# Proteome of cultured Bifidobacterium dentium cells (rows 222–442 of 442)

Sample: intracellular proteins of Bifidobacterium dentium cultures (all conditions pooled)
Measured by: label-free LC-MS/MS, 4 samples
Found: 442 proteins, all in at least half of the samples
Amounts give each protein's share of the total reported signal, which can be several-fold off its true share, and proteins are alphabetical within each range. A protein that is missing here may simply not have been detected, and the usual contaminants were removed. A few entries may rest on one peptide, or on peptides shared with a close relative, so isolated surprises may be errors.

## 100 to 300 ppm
ackA (Acetate kinase) [E0Q6R2]
amtP (Ammonium transporter) [D2Q7Q0]
araD (Putative L-ribulose-5-phosphate 4-epimerase) [E0Q4I0]
argB (Acetylglutamate kinase) [E0Q616]
argC (N-acetyl-gamma-glutamyl-phosphate reductase) [D2QAS8]
B5790_0254 (Glutamate dehydrogenase) [A0A1V8Q846]
B5790_0449 (Peptidase P60) [A0A1V8Q730]
B5790_0579 (SNARE associated Golgi protein) [A0A1V8Q6Q6]
B5790_0581 (Transposase) [A0A1V8Q6K5]
B5790_0630 (Nitroreductase family protein) [A0A1V8Q6L3]
B5790_1144 (Sugar (And other) transporter) [A0A1V8Q4C5]
B5790_1210 (WXG100 family type VII secretion target) [A0A1V8Q4M2]
B5790_1357 (MFS transporter) [A0A1V8Q374]
B5790_1500 (Fructose 2,6-bisphosphatase) [A0A1V8Q3S1]
B5790_1701 (ABC transporter permease) [A0A1V8Q460]
BDP_0365 (Narrowly conserved hypothetical membrane spanning protein) [D2Q8A6]
BDP_0700 (Permease protein of ABC transporter system) [D2Q977]
BDP_0717 (Phosphoglycerol transferase) [D2Q994]
BDP_0724 (DUF4230 domain-containing protein) [D2Q9A0]
BDP_1227 (Putative_PNPOx domain-containing protein) [D2QAL7]
cinA (Competence/damage-inducible domain protein CinA) [E0Q5N5]
dnaJ2 (DnaJ domain protein) [E0QA83]
ftsZ (Cell division protein FtsZ) [A0A1V8Q4U6]
gadB (Glutamate decarboxylase) [D2Q5X3]
guaB (Inosine-5'-monophosphate dehydrogenase) [E0Q890]
gyrA (DNA gyrase subunit A) [A0A1V8Q8B2]
HMPREF0168_0242 (bPH_2 domain-containing protein) [E0Q535]
HMPREF0168_0288 (Endopeptidase La) [E0Q581]
HMPREF0168_0631 (Peripla_BP_4 domain-containing protein) [E0Q674]
HMPREF0168_1003 (Cell envelope-like function transcriptional attenuator common domain protein) [E0Q795]
HMPREF0168_1285 (ABC transporter, ATP-binding protein) [E0Q827]
HMPREF0168_1645 (CAAX amino terminal protease family protein) [E0Q937]
HMPREF0168_1690 (ABC transporter, solute-binding protein) [E0Q9P2]
HMPREF0168_2022 (ABC transporter, permease protein) [E0QA64]
if2 (Translation initiation factor IF-2) [D2Q8K3]
ilvN (Acetolactate synthase, small subunit) [E0Q907]
infA (Translation initiation factor IF-1) [A0A1V8Q536]
lexA (LexA repressor) [A0A1V8Q523]
pepP (PepP Xaa-Pro aminopeptidase) [D2Q5A8]
pnp (Polyribonucleotide nucleotidyltransferase) [D2Q8A8]
potE (Amino acid transporter) [E0Q840]
ppa (Inorganic pyrophosphatase) [E0QAM0]
pup (Prokaryotic ubiquitin-like protein Pup) [A0A1V8Q3H6]
rplI (50S ribosomal protein L9) [E0QB02]
rpsD (30S ribosomal protein S4) [E0Q6Q4]
rpsJ (30S ribosomal protein S10) [D2Q8G9]
secA (Protein translocase subunit SecA) [D2QB40]
whiA (Probable cell division protein WhiA) [D2QAD0]
yidC (YidC Inner membrane protein (Preprotein translocase subunit YidC)) [D2Q824]

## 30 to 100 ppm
alaS (Alanine--tRNA ligase) [D2QA28]
argR (Arginine repressor) [E0Q619]
aspS (Aspartate--tRNA(Asp/Asn) ligase) [D2Q9F9]
atpC (ATP synthase, delta/epsilon subunit, beta-sandwich domain protein) [E0Q4F3]
atpD (ATP synthase subunit beta) [D2Q6G6]
atpH (ATP synthase subunit delta) [E0Q4E9]
B5790_0092 (Nitrogen regulatory protein P-II 1) [A0A1V8Q7I2]
B5790_0111 (Amino acid ABC transporter substrate-binding protein) [A0A1V8Q7U0]
B5790_0277 (Lytic transglycosylase) [A0A1V8Q7T2]
B5790_0378 (Uncharacterized protein) [A0A1V8Q6M4]
B5790_0436 (L-1,2-propanediol oxidoreductase) [A0A1V8Q6Z2]
B5790_0493 (ABC transporter substrate-binding protein) [A0A1V8Q6N0]
B5790_0661 (Methylmalonyl-CoA carboxyltransferase) [A0A1V8Q620]
B5790_0671 (Aminotransferase) [A0A1V8Q635]
B5790_0682 (Signal peptidase I) [A0A1V8Q637]
B5790_0792 (Polysaccharide biosynthesis protein) [A0A1V8Q5G8]
B5790_0909 (Uncharacterized protein) [A0A1V8Q5J1]
B5790_1006 (Helicase) [A0A1V8Q4Z0]
B5790_1017 (Amino acid permease) [A0A1V8Q4Z9]
B5790_1127 (Zinc ABC transporter permease) [A0A1V8Q4W1]
B5790_1128 (DUF3710 domain-containing protein) [A0A1V8Q4C4]
B5790_1133 (ABC transporter permease) [A0A1V8Q4M0]
B5790_1337 (Uncharacterized protein) [A0A1V8Q352]
B5790_1407 (Deaminase) [A0A1V8Q3F0]
B5790_1649 (DUF881 domain-containing protein) [A0A1V8Q4E3]
B5790_1832 (Peptidase) [A0A1V8Q2R3]
B5790_1930 (Peptidylprolyl isomerase) [A0A1V8Q2J2]
BDP_0146 (Amino acid permease) [D2Q784]
BDP_0157 (Symporter) [D2Q794]
BDP_0245 (Myo-inositol-l-phosphate synthase) [D2Q7V5]
BDP_0545 (Conserved hypothetical membrane spanning protein) [D2Q8S8]
BDP_0696 (Aminotransferase) [D2Q973]
BDP_0703 (Permease protein of ABC transporter system) [D2Q980]
BDP_0775 (Two-component response regulator) [D2Q9F0]
BDP_1570 (Uncharacterized protein) [D2Q5E9]
BDP_1620 (ABM domain-containing protein) [D2Q5J7]
BDP_1740 (Uncharacterized protein) [D2Q5W5]
BDP_1778 (Leucine rich repeat variant domain-containing protein) [D2Q600]
BDP_1800 (NADH-dependent flavin oxidoreductase) [D2Q621]
BDP_1801 (Penicillin-binding protein) [D2Q622]
BDP_1858 (Sugar-binding protein) [D2Q676]
BDP_1859 (Chain length regulator (Capsular polysaccharide biosynthesis) / Tyrosine-protein kinase) [D2Q677]
BDP_2046 (DUF2142 domain-containing protein) [D2Q6S5]
BDP_2062 (Sialic acid-specific 9-O-acetylesterase) [D2Q6U1]
BDP_2157 (Conserved hypothetical membrane spanning protein) [D2Q7F2]
cstA (Carbon starvation protein CstA) [E0Q7K8]
dacB (D-alanyl-D-alanine carboxypeptidase/D-alanyl-D-alanine-endopeptidase) [E0Q8D1]
dapA (4-hydroxy-tetrahydrodipicolinate synthase) [A0A1V8Q5G5]
dppA4 (ABC transporter, substrate-binding protein, family 5) [E0Q853]
dtd (D-aminoacyl-tRNA deacylase) [D2QAX7]
fosB (FosB Sucrose permease) [D2Q5I1]
ftsH (ATP-dependent zinc metalloprotease FtsH) [A0A1V8Q7F3]
ftsX (Cell division protein FtsX) [D2Q921]
fusA (Elongation factor G) [E0Q7Z5]
glgC (Glucose-1-phosphate adenylyltransferase) [D2QA43]
glmM (Phosphoglucosamine mutase) [D2Q5X6]
glnP2 (GlnP2 Glutamine transport system permease protein glnP) [D2Q964]
gluA (Glutamate transport ATP-binding protein gluA) [D2Q8K8]
gluD (Glutamate transport system permease protein GluD) [D2Q9G6]
gyrB (DNA topoisomerase (ATP-hydrolyzing)) [D2Q6I2]
HMPREF0168_0062 (Efflux ABC transporter, permease protein) [E0Q4K5]
HMPREF0168_0657 (CDP-alcohol phosphatidyltransferase) [E0Q6A0]
HMPREF0168_0671 (Transporter, major intrinsic protein (MIP) family protein) [E0Q6B4]
HMPREF0168_0774 (Oxidoreductase, aldo/keto reductase family protein) [E0Q6L6]
HMPREF0168_0808 (Uncharacterized protein) [E0Q6Q0]
HMPREF0168_1109 (Septum formation initiator) [E0Q7K1]
HMPREF0168_1225 (Cell surface protein) [E0Q7W7]
HMPREF0168_1391 (ABC transporter, ATP-binding protein) [E0Q8D3]
HMPREF0168_1720 (Bacterial type II secretion system domain protein F) [E0Q9S2]
HMPREF0168_1902 (Peptidase, S54 family) [E0Q9F6]
HMPREF0168_2299 (Uncharacterized protein) [E0QAZ1]
ileS (Isoleucine--tRNA ligase) [D2Q5M2]
ilvC (Ketol-acid reductoisomerase (NADP(+))) [A0A1V8Q7T9]
infC (Translation initiation factor IF-3) [A0A1V8Q4G6]
lspA (Lipoprotein signal peptidase) [D2Q5G7]
murX (Phospho-N-acetylmuramoyl-pentapeptide-transferase) [D2Q5C4]
pheS (Phenylalanine--tRNA ligase alpha subunit) [E0Q611]
pheT (Phenylalanine--tRNA ligase beta subunit) [A0A1V8Q2M9]
pknB (Kinase domain protein) [E0Q9F0]
pntAA (Putative NAD(P)(+) transhydrogenase (AB-specific), alpha subunit) [E0Q6M4]
pyrH (Uridylate kinase) [A0A1V8Q435]
rfbB (dTDP-glucose 4,6-dehydratase) [E0Q4N2]
rncS (Ribonuclease 3) [D2Q864]
rpe (Ribulose-phosphate 3-epimerase) [E0Q692]
rpiA (Ribose-5-phosphate isomerase A) [E0Q8K0]
rplP (50S ribosomal protein L16) [A0A1V8Q4X1]
ssb (Single-stranded DNA-binding protein) [D2Q6Q0]
tig (Trigger factor) [D2QAZ7]
xylA (Xylose isomerase) [D2Q8U4]

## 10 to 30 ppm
adk (Adenylate kinase) [E0Q8M4]
argD (Acetylornithine aminotransferase) [E0Q617]
atpB (ATP synthase subunit a) [E0Q4E6]
atpG (ATP synthase gamma chain) [D2Q6G7]
B5790_0084 (Pilus assembly protein) [A0A1V8Q7L4]
B5790_0117 (Sodium:solute symporter) [A0A1V8Q7D8]
B5790_0238 (Tryptophan--tRNA ligase) [A0A1V8Q8E7]
B5790_1447 (DNA-binding response regulator) [A0A1V8Q3I7]
B5790_1559 (Glycosyl transferase family 1) [A0A1V8Q464]
B5790_1961 (Uncharacterized protein) [A0A1V8Q2M0]
BDP_0113 (Sugar ABC transport system, permease component) [D2Q752]
BDP_0114 (Sugar ABC uptake system, permease component) [D2Q753]
BDP_0201 (Phosphodiesterase) [D2Q7R2]
BDP_0302 (Major facilitator superfamily MFS protein) [D2Q846]
BDP_0643 (CHAP domain containing protein) [D2Q922]
BDP_0702 (ATP-binding protein of ABC transporter system) [D2Q979]
BDP_0766 (von Willebrand factor, type A) [D2Q9E1]
BDP_1281 (Haloacid dehalogenase-like hydrolase (HAD superfamily)) [D2QAR4]
BDP_1786 (UPF0210 protein BDP_1786) [D2Q608]
BDP_2268 (Conserved hypothetical secreted protein) [D2Q816]
dapD (2,3,4,5-tetrahydropyridine-2,6-dicarboxylate N-succinyltransferase) [D2Q917]
ebpS (Cell surface elastin binding protein EbpS) [D2Q9D9]
ftsY (Signal recognition particle receptor FtsY) [D2Q7P8]
gatA (Glutamyl-tRNA(Gln) amidotransferase subunit A) [D2Q6M1]
gcvH (Glycine cleavage system H protein) [E0Q4R1]
glgB (1,4-alpha-glucan branching enzyme GlgB) [A0A1V8Q3L1]
gpsA (Glycerol-3-phosphate dehydrogenase) [D2Q7Z1]
hisS (Histidine--tRNA ligase) [E0Q7U6]
HMPREF0168_0064 (Uncharacterized protein) [E0Q4K7]
HMPREF0168_0285 (APH domain-containing protein) [E0Q578]
HMPREF0168_0308 (Thiamine_BP domain-containing protein) [E0Q5A1]
HMPREF0168_0478 (SPOR domain-containing protein) [E0Q5S1]
HMPREF0168_0681 (Anaerobic C4-dicarboxylate transport protein) [E0Q6C4]
HMPREF0168_0999 (Organic solvents resistance ABC transporter permease) [E0Q791]
HMPREF0168_1407 (OsmC-like protein) [E0Q8E9]
HMPREF0168_1764 (Transcriptional regulator, LacI family) [E0Q9W6]
HMPREF0168_2120 (Uncharacterized protein) [E0QAG2]
ilvD (Dihydroxy-acid dehydratase) [A0A1V8Q3G6]
leuA (2-isopropylmalate synthase) [E0Q9P7]
leuS (Leucine--tRNA ligase) [D2QAL0]
luxS (S-ribosylhomocysteine lyase) [D2Q952]
malQ1 (4-alpha-glucanotransferase) [D2Q7J5]
metE (5-methyltetrahydropteroyltriglutamate--homocysteine methyltransferase) [A0A1V8Q430]
mltG (Endolytic murein transglycosylase) [E0Q6P7]
pncB (Nicotinate phosphoribosyltransferase) [E0Q8Z7]
polA (DNA-directed RNA polymerase subunit alpha) [D2Q8J6]
ppk (Polyphosphate kinase) [A0A1V8Q7X3]
purA (Adenylosuccinate synthetase) [D2Q731]
purC (Phosphoribosylaminoimidazole-succinocarboxamide synthase) [E0Q802]
thrS (Threonine--tRNA ligase) [D2QAH4]
upp (Uracil phosphoribosyltransferase) [E0Q9T3]
valS (Valine--tRNA ligase) [A0A1V8Q649]
vexP2 (ATP-binding protein of ABC transporter system VexP2) [D2Q6A5]

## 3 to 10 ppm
actP (ActP copper transport ATPase) [D2Q6M7]
argH (Argininosuccinate lyase) [E0Q621]
B5790_0017 (IclR family transcriptional regulator) [A0A1V8Q721]
B5790_1019 (N-succinyldiaminopimelate aminotransferase) [A0A1V8Q511]
B5790_1131 (Diguanylate cyclase) [A0A1V8Q4H1]
B5790_1325 (Lyase) [A0A1V8Q345]
B5790_1340 (Cold-shock protein) [A0A1V8Q3B3]
B5790_1438 (Cell envelope-related transcriptional attenuator) [A0A1V8Q3J9]
B5790_1672 (IMP dehydrogenase family protein) [A0A1V8Q459]
BDP_0025 (Sodium/proline symporter) [D2Q6K0]
BDP_0042 (Phosphoprotein phosphatase) [D2Q6Z1]
BDP_0088 (Polysaccharide deacetylase) [D2Q730]
BDP_0242 (ABC-type sugar transporter, permease component) [D2Q7V2]
BDP_0990 (Two-component system response regulator) [D2Q9Z7]
BDP_1119 (Malate dehydrogenase) [D2QAB7]
cds1 (CRISPR-associated RAMP Csd1 family protein) [D2Q5L8]
fhs (Formate-tetrahydrofolate ligase) [D2Q7W6]
HMPREF0168_1343 (Exonuclease) [E0Q885]
icd (Isocitrate dehydrogenase) [E0Q675]
nhaA (Na(+)/H(+) antiporter NhaA) [E0Q7S9]
nusA (Transcription termination/antitermination protein NusA) [E0Q8L3]
rsmI (Ribosomal RNA small subunit methyltransferase I) [D2Q7C1]
sucD (Succinate--CoA ligase) [A0A1V8Q415]
trpA (Tryptophan synthase alpha chain) [D2QAI3]

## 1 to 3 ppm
BDP_1547 (UDP-N-acetylmuramoylalanyl-D-glutamate--2, 6-diaminopimelate ligase) [D2Q5C6]
crcB (Putative fluoride ion transporter CrcB) [D2Q733]
dnaE (DNA polymerase III subunit alpha) [E0Q5B6]
pepC2 (Aminopeptidase) [E0Q8U3]
plsC2 (PlsC2 1-acyl-sn-glycerol-3-phosphate acyltransferase) [D2QB37]
rfbD (dTDP-4-dehydrorhamnose reductase) [E0Q4N3]